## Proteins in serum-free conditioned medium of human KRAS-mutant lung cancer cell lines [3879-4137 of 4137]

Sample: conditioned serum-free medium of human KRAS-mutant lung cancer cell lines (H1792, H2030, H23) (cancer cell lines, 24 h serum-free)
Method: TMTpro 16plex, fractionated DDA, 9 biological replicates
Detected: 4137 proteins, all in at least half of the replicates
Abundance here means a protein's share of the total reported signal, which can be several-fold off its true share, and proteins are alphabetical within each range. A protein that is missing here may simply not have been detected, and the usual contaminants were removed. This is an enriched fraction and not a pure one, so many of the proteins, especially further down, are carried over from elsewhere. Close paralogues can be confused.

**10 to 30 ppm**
gene	protein name	usual location
ASPSCR1	Tether containing UBX domain for GLUT4	endomembrane system and endoplasmic reticulum
C1orf50	Uncharacterized protein C1orf50	
DOCK9	Dedicator of cytokinesis protein 9	endomembrane system
HELLS	Lymphoid-specific helicase	nucleus
ISLR	Immunoglobulin superfamily containing leucine-rich repeat protein	secreted
MAGEA10	Melanoma-associated antigen 10	nucleus
MCRIP1	Mapk-regulated corepressor-interacting protein 1	nucleus and cytoplasm
MMP19	Matrix metalloproteinase-19	secreted and extracellular space
PRKAR1B	cAMP-dependent protein kinase type I-beta regulatory subunit	cell membrane
SEPTIN6	Septin-6	cytoplasm and cytoskeleton
SKIC2	Superkiller complex protein 2	nucleus and cytoplasm
TFF3	Trefoil factor 3	secreted and extracellular space
TOE1	Target of EGR1 protein 1	nucleus and nucleolus
TSPAN6	Tetraspanin-6	membrane
ZNG1B	Zinc-regulated GTPase metalloprotein activator 1B	nucleus

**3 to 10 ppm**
gene	name	usual location
AATF	Protein AATF	nucleus and nucleolus
ACAP2	Arf-GAP with coiled-coil, ANK repeat and PH domain-containing protein 2	cell membrane and endosome membrane
ACTA1	Actin, alpha skeletal muscle	cytoplasm and cytoskeleton
ADAM12	Disintegrin and metalloproteinase domain-containing protein 12	cell membrane and secreted
ADAMTS2	A disintegrin and metalloproteinase with thrombospondin motifs 2	secreted and extracellular space
ADAMTSL2	ADAMTS-like protein 2	secreted
ADD2	Beta-adducin	cytoplasm and cytoskeleton
AGO1	Protein argonaute-1	cytoplasm and p-body
ALDH1B1	Aldehyde dehydrogenase X, mitochondrial	mitochondrion
ALMS1	Centrosome-associated protein ALMS1	cytoplasm and cytoskeleton
AMDHD2	N-acetylglucosamine-6-phosphate deacetylase	
ANAPC1	Anaphase-promoting complex subunit 1	
ANK3	Ankyrin-3	cytoplasm and cytoskeleton
ANKHD1	Ankyrin repeat and KH domain-containing protein 1	cytoplasm
AP1S2	AP-1 complex subunit sigma-2	Golgi and cytoplasmic vesicle membrane
APLP1	Amyloid beta precursor like protein 1	cell membrane and cytoplasm
APOBEC3G	DNA dC->dU-editing enzyme APOBEC-3G	cytoplasm and nucleus
APPL1	DCC-interacting protein 13-alpha	early endosome membrane and nucleus
ARHGEF16	Rho guanine nucleotide exchange factor 16	cytoplasm
ARHGEF35	Rho guanine nucleotide exchange factor 35	
ARL1	ADP-ribosylation factor-like protein 1	Golgi and membrane
ARMC8	Armadillo repeat-containing protein 8	nucleus and cytoplasm
ASRGL1	Isoaspartyl peptidase/L-asparaginase	cytoplasm
ATG7	Ubiquitin-like modifier-activating enzyme ATG7	cytoplasm and preautophagosomal structure
ATL2	Atlastin-2	endoplasmic reticulum
ATPAF1	ATP synthase mitochondrial F1 complex assembly factor 1	mitochondrion
ATR	Serine/threonine-protein kinase ATR	nucleus and chromosome
AVEN	Cell death regulator Aven	endomembrane system
BRD9	Bromodomain-containing protein 9	nucleus
C1orf174	UPF0688 protein C1orf174	nucleus
C1QTNF1	Complement C1q tumor necrosis factor-related protein 1	secreted
C4A	Complement C4-A	secreted and synapse
CALCOCO2	Calcium-binding and coiled-coil domain-containing protein 2	cytoplasm and perinuclear region
CASP6	Caspase-6	cytoplasm and nucleus
CASTOR2	Cytosolic arginine sensor for mTORC1 subunit 2	cytoplasm and cytosol
CCDC97	Coiled-coil domain-containing protein 97	nucleus
CDC42EP1	Cdc42 effector protein 1	endomembrane system and cytoplasm
CDKN2C	Cyclin-dependent kinase 4 inhibitor C	
CHCHD2P9	Putative coiled-coil-helix-coiled-coil-helix domain-containing protein CHCHD2P9, mitochondrial	mitochondrion
CLEC3B	Tetranectin	secreted
CLIC5	Chloride intracellular channel protein 5	cytoplasm and cytoskeleton
CLPP	ATP-dependent Clp protease proteolytic subunit, mitochondrial	mitochondrion
CMC1	COX assembly mitochondrial protein homolog	mitochondrion
COG1	Conserved oligomeric Golgi complex subunit 1	Golgi
COG2	Conserved oligomeric Golgi complex subunit 2	Golgi
COG5	Conserved oligomeric Golgi complex subunit 5	cytoplasm and cytosol
COL22A1	Collagen alpha-1(XXII) chain	secreted and extracellular space
CP	Ceruloplasmin	secreted
CPNE2	Copine-2	cytoplasm and nucleus
CROCC2	Ciliary rootlet coiled-coil protein 2	
CROT	Peroxisomal carnitine O-octanoyltransferase	peroxisome
CYTL1	Cytokine-like protein 1	secreted
DDX3Y	ATP-dependent RNA helicase DDX3Y	cytoplasm and nucleus
DHX30	ATP-dependent RNA helicase DHX30	cytoplasm and mitochondrion
DICER1	Endoribonuclease Dicer	cytoplasm and perinuclear region
DNM1	Dynamin-1	cell membrane and membrane
DOCK1	Dedicator of cytokinesis protein 1	cytoplasm and membrane
DOCK10	Dedicator of cytokinesis protein 10	nucleus and cytoplasm
DPCD	Protein DPCD	
DPH2	2-(3-amino-3-carboxypropyl)histidine synthase subunit 2	
DVL2	Segment polarity protein dishevelled homolog DVL-2	cell membrane and cytoplasm
EHD3	EH domain-containing protein 3	recycling endosome membrane and cell membrane
EIF4EBP2	Eukaryotic translation initiation factor 4E-binding protein 2	cytoplasm and nucleus
ENAM	Enamelin	secreted and extracellular space
EPHA1	Ephrin type-A receptor 1	cell membrane
ERBB2	Receptor tyrosine-protein kinase erbB-2	cell membrane and cell projection
ESAM	Endothelial cell-selective adhesion molecule	cell junction and adherens junction
EXOC8	Exocyst complex component 8	cytoplasm and perinuclear region
FAM118B	Protein FAM118B	nucleus and cajal body
FAM83H	Protein FAM83H	cytoplasm and cytoskeleton
FBXW11	F-box/WD repeat-containing protein 11	cytoplasm and nucleus
FCHO2	F-BAR domain only protein 2	membrane and clathrin-coated pit
FDX2	Ferredoxin-2, mitochondrial	mitochondrion
FKBP8	Peptidyl-prolyl cis-trans isomerase FKBP8	mitochondrion
FLAD1	FAD synthase	mitochondrion and cytoplasm
FOSL1	Fos-related antigen 1	nucleus
FYCO1	FYVE and coiled-coil domain-containing protein 1	cytoplasmic vesicle and autophagosome
GALNTL6	Polypeptide N-acetylgalactosaminyltransferase-like 6	Golgi
GATM	Glycine amidinotransferase, mitochondrial	mitochondrion and cytoplasm
GPC4	Glypican-4	cell membrane and secreted
GPNMB	Transmembrane glycoprotein NMB	cell membrane and melanosome membrane
GSDMA	Gasdermin-A	cytoplasm and perinuclear region
GSDME	Gasdermin-E	cell membrane and cytoplasm
GSK3B	Glycogen synthase kinase-3 beta	cytoplasm and nucleus
GSPT2	Eukaryotic peptide chain release factor GTP-binding subunit ERF3B	cytoplasm
GSTM4	Glutathione S-transferase Mu 4	cytoplasm
GTF2B	Transcription initiation factor IIB	nucleus and chromosome
GTF2H1	General transcription factor IIH subunit 1	nucleus
HDAC3	Histone deacetylase 3	nucleus and chromosome
HDDC3	Guanosine-3',5'-bis(diphosphate) 3'-pyrophosphohydrolase MESH1	
HECTD1	E3 ubiquitin-protein ligase HECTD1	
HGH1	Protein HGH1 homolog	
HLCS	Biotin--protein ligase	cytoplasm and mitochondrion
HNMT	Histamine N-methyltransferase	cytoplasm
ICA1	Islet cell autoantigen 1	cytoplasm and cytosol
IDH3A	Isocitrate dehydrogenase [NAD] subunit alpha, mitochondrial	mitochondrion
IDH3B	Isocitrate dehydrogenase [NAD] subunit beta, mitochondrial	mitochondrion
IFIT1	Antiviral innate immune response effector IFIT1	cytoplasm
IGFL1	Insulin growth factor-like family member 1	secreted
ILF3	Interleukin enhancer-binding factor 3	nucleus and nucleolus
INTS9	Integrator complex subunit 9	nucleus and cytoplasm
IQCA1	Dynein regulatory complex protein 11	cytoplasm and cytoskeleton
IVD	Isovaleryl-CoA dehydrogenase, mitochondrial	mitochondrion
KANK2	KN motif and ankyrin repeat domain-containing protein 2	cytoplasm and mitochondrion
KIAA1671	Uncharacterized protein KIAA1671	
KLF5	Krueppel-like factor 5	nucleus
KRAS	GTPase KRas	cell membrane and endomembrane system
KYAT1	Kynurenine--oxoglutarate transaminase 1	cytoplasm and cytosol
LIN9	Protein lin-9 homolog	nucleus and nucleoplasm
LRWD1	Leucine-rich repeat and WD repeat-containing protein 1	nucleus and chromosome
LSG1	Large subunit GTPase 1 homolog	cytoplasm and endoplasmic reticulum
MAGED1	Melanoma-associated antigen D1	cytoplasm and cell membrane
MAPK8	Mitogen-activated protein kinase 8	cytoplasm and nucleus
MAPRE3	Microtubule-associated protein RP/EB family member 3	cytoplasm and cytoskeleton
MED1	Mediator of RNA polymerase II transcription subunit 1	nucleus
MED14	Mediator of RNA polymerase II transcription subunit 14	nucleus
METTL14	N(6)-adenosine-methyltransferase non-catalytic subunit METTL14	nucleus
MICAL3	[F-actin]-monooxygenase MICAL3	cytoplasm and cell cortex
MRFAP1	MORF4 family-associated protein 1	nucleus and cytoplasm
MRPL54	Large ribosomal subunit protein mL54	mitochondrion
MRPS27	Small ribosomal subunit protein mS27	cytoplasm and mitochondrion
MSRA	Mitochondrial peptide methionine sulfoxide reductase	mitochondrion and cytoplasm
MT-CO2	Cytochrome c oxidase subunit 2	mitochondrion
MUC4	Mucin-4	cell membrane and secreted
MVB12B	Multivesicular body subunit 12B	endosome and late endosome membrane
MVK	Mevalonate kinase	cytoplasm and peroxisome
NAA20	N-alpha-acetyltransferase 20	cytoplasm and nucleus
NAA40	N-alpha-acetyltransferase 40	cytoplasm and nucleus
NAXD	ATP-dependent (S)-NAD(P)H-hydrate dehydratase	mitochondrion
NCOR1	Nuclear receptor corepressor 1	nucleus
NFIC	Nuclear factor 1 C-type	nucleus
NGDN	Neuroguidin	nucleus and nucleolus
NMT2	Glycylpeptide N-tetradecanoyltransferase 2	cytoplasm and membrane
NOB1	RNA-binding protein NOB1	nucleus
NOMO2	BOS complex subunit NOMO2	endoplasmic reticulum
NPR3	Atrial natriuretic peptide receptor 3	cell membrane
NSDHL	Sterol-4-alpha-carboxylate 3-dehydrogenase, decarboxylating	endoplasmic reticulum and lipid droplet
NTM	Neurotrimin	cell membrane
NUDT15	Nucleotide triphosphate diphosphatase NUDT15	
NUF2	Kinetochore protein Nuf2	nucleus and chromosome
NUP133	Nuclear pore complex protein Nup133	nucleus and nuclear pore complex
OSBPL1A	Oxysterol-binding protein-related protein 1	late endosome
PARN	Poly(A)-specific ribonuclease PARN	nucleus and cytoplasm
PAXBP1	PAX3- and PAX7-binding protein 1	nucleus
PCCB	Propionyl-CoA carboxylase beta chain, mitochondrial	mitochondrion
PCDH9	Protocadherin-9	cell membrane
PCDHB3	Protocadherin beta-3	cell membrane
PIK3R2	Phosphatidylinositol 3-kinase regulatory subunit beta	
PIP4K2A	Phosphatidylinositol 5-phosphate 4-kinase type-2 alpha	cell membrane and nucleus
PKP1	Plakophilin-1	cell junction and desmosome
PLEC	Plectin	cytoplasm and cytoskeleton
POLD4	DNA polymerase delta subunit 4	nucleus
POLR2I	DNA-directed RNA polymerase II subunit RPB9	nucleus and nucleolus
POLR2M	DNA-directed RNA polymerase II subunit GRINL1A, isoforms 4/5	
PPIAL4C	Peptidyl-prolyl cis-trans isomerase A-like 4C	cytoplasm
PPIP5K2	Inositol hexakisphosphate and diphosphoinositol-pentakisphosphate kinase 2	cytoplasm and cytosol
PPP3CC	Serine/threonine-protein phosphatase 2B catalytic subunit gamma isoform	mitochondrion
PPP4R3B	Serine/threonine-protein phosphatase 4 regulatory subunit 3B	cytoplasm and cytoskeleton
PRKCA	Protein kinase C alpha type	cytoplasm and cell membrane
PRPF39	Pre-mRNA-processing factor 39	nucleus
PSG4	Pregnancy-specific beta-1-glycoprotein 4	secreted
PSG5	Pregnancy-specific beta-1-glycoprotein 5	secreted
PTPRD	Receptor-type tyrosine-protein phosphatase delta	membrane
PTPRU	Receptor-type tyrosine-protein phosphatase U	cell junction and cell membrane
PYGM	Glycogen phosphorylase, muscle form	
QKI	KH domain-containing RNA-binding protein QKI	nucleus and cytoplasm
QRICH1	Transcriptional regulator QRICH1	nucleus and cytoplasm
RAB3D	Ras-related protein Rab-3D	cell membrane
RAB4A	Ras-related protein Rab-4A	membrane and cytoplasm
RAP2C	Ras-related protein Rap-2c	cytoplasm and recycling endosome membrane
RBM12B	RNA-binding protein 12B	
RBM4	RNA-binding protein 4	nucleus and nucleolus
RBM4B	RNA-binding protein 4B	nucleus and nucleolus
RBM6	RNA-binding protein 6	nucleus
RBP1	Retinol-binding protein 1	cytoplasm and lipid droplet
REEP6	Receptor expression-enhancing protein 6	endoplasmic reticulum and cytoplasmic vesicle
RFC2	Replication factor C subunit 2	nucleus
RIGI	Antiviral innate immune response receptor RIG-I	cytoplasm and cell projection
RMND5A	E3 ubiquitin-protein transferase RMND5A	nucleus and nucleoplasm
RNASEH2C	Ribonuclease H2 subunit C	nucleus
RPP25	Ribonuclease P protein subunit p25	nucleus and nucleolus
RTN1	Reticulon-1	endoplasmic reticulum and Golgi
RXYLT1	Ribitol-5-phosphate xylosyltransferase 1	Golgi
SCAF1	Splicing factor, arginine/serine-rich 19	nucleus
SCOC	Short coiled-coil protein	Golgi and cytoplasm
SCRN3	Secernin-3	
SH2D4A	SH2 domain-containing protein 4A	cytoplasm
SH3BP1	SH3 domain-binding protein 1	cell projection and cell junction
SHOC2	Leucine-rich repeat protein SHOC-2	cytoplasm and nucleus
SLC44A2	Choline transporter-like protein 2	cell membrane and mitochondrion
SPOCK3	Testican-3	secreted and extracellular space
SPRY4	Protein sprouty homolog 4	cytoplasm and cell projection
SRCAP	Helicase SRCAP	nucleus
SSH3	Protein phosphatase Slingshot homolog 3	cytoplasm and cytoskeleton
ST3GAL6	Type 2 lactosamine alpha-2,3-sialyltransferase	Golgi
STAT5B	Signal transducer and activator of transcription 5B	cytoplasm and nucleus
STK38L	Serine/threonine-protein kinase 38-like	cytoplasm and cytoskeleton
STX8	Syntaxin-8	membrane
TAF9	Transcription initiation factor TFIID subunit 9	nucleus
TAGLN3	Transgelin-3	
TBC1D2	TBC1 domain family member 2A	cytoplasm and cytoplasmic vesicle
TBL3	Transducin beta-like protein 3	nucleus and nucleolus
THUMPD3	tRNA (guanine(6)-N(2))-methyltransferase THUMP3	cytoplasm
TJAP1	Tight junction-associated protein 1	Golgi and cell junction
TLN2	Talin-2	cytoplasm and cell junction
TM9SF2	Transmembrane 9 superfamily member 2	endosome membrane and Golgi
TMED4	Transmembrane emp24 domain-containing protein 4	endoplasmic reticulum
TMED9	Transmembrane emp24 domain-containing protein 9	endoplasmic reticulum and Golgi
TNPO2	Transportin-2	cytoplasm and nucleus
TRAPPC2L	Trafficking protein particle complex subunit 2-like protein	cytoplasm and perinuclear region
TRIM21	E3 ubiquitin-protein ligase TRIM21	cytoplasm and cytoplasmic vesicle
TRMT5	tRNA (guanine(37)-N(1))-methyltransferase	mitochondrion and nucleus
TUBGCP2	Gamma-tubulin complex component 2	cytoplasm and cytoskeleton
UBE2E2	Ubiquitin-conjugating enzyme E2 E2	
UBE2G2	Ubiquitin-conjugating enzyme E2 G2	endoplasmic reticulum and lipid droplet
UBE3C	Ubiquitin-protein ligase E3C	
UBR1	E3 ubiquitin-protein ligase UBR1	cytoplasm and cytosol
VAMP2	Vesicle-associated membrane protein 2	cytoplasmic vesicle and secretory vesicle
VIPR1	Vasoactive intestinal polypeptide receptor 1	cell membrane
VPS16	Vacuolar protein sorting-associated protein 16 homolog	late endosome membrane and lysosome
WASHC2C	WASH complex subunit 2C	early endosome membrane and cell membrane
WDR91	WD repeat-containing protein 91	early endosome membrane and late endosome membrane
WIZ	Protein Wiz	nucleus
WRAP53	Telomerase Cajal body protein 1	nucleus and cajal body
WWP2	NEDD4-like E3 ubiquitin-protein ligase WWP2	nucleus
XXYLT1	Xyloside xylosyltransferase 1	endoplasmic reticulum
XYLT1	Xylosyltransferase 1	Golgi and secreted
YARS2	Tyrosine--tRNA ligase, mitochondrial	mitochondrion
YES1	Tyrosine-protein kinase Yes	cell membrane and cytoplasm
YPEL5	Protein yippee-like 5	nucleus and cytoplasm
YY2	Transcription factor YY2	nucleus
ZFYVE19	Abscission/NoCut checkpoint regulator	cytoplasm and cytoskeleton

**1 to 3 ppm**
gene	protein	usual location
CAMK1	Calcium/calmodulin-dependent protein kinase type 1	cytoplasm and nucleus
CELF1	CUGBP Elav-like family member 1	nucleus and cytoplasm
CHMP4C	Charged multivesicular body protein 4c	cytoplasm and cytosol
ENSEMBL:ENSBTAP00000031900	(Bos taurus) 121 kDa protein	
EPHA5	Ephrin type-A receptor 5	cell membrane and cell projection
FGF19	Fibroblast growth factor 19	secreted
RIMOC1	RAB7A-interacting MON1-CCZ1 complex subunit 1	cytoplasm and cytosol
RING1	E3 ubiquitin-protein ligase RING1	nucleus
RPP40	Ribonuclease P protein subunit p40	nucleus and nucleolus
SLC19A1	Reduced folate transporter	cell membrane and apical cell membrane
TUBA8	Tubulin alpha-8 chain	cytoplasm and cytoskeleton

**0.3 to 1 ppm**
symbol	name
MT1A	Metallothionein-1A